Schizosaccharomyces pombe Respiratory supercomplex factor 2 homolog C1565.01 (rcf2)

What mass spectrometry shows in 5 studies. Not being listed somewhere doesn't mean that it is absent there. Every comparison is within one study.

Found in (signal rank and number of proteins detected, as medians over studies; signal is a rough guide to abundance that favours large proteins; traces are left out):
- cultured cells [no. 910 of 2400 (4 studies, 800 to 1500)]

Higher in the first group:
- Schizosaccharomyces pombe whole-cell lysates; phosphate-free medium for 8 h vs before starvation: 1.5-fold
- Schizosaccharomyces pombe whole-cell lysates; phosphate-free medium for 12 h vs before starvation: 1.8-fold
- Schizosaccharomyces pombe whole-cell lysates; phosphate-free medium for 24 h vs before starvation: 2.7-fold